# Trypanosoma brucei Tb927.3.5520, 26S proteasome regulatory non-ATPase subunit

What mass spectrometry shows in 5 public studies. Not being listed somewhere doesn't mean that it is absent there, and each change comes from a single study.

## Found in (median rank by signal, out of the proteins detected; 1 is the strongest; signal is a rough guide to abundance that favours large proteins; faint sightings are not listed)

- bloodstream form; #440 of 3900 (1 study)
- cultured cells; #530 of 3700 (4 studies, 330 to 820)

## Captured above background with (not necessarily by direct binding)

- CARP3-BirA* proximity labelling vs control, in streptavidin pull-downs from Trypanosoma brucei bloodstream forms: 2.2× (n=3)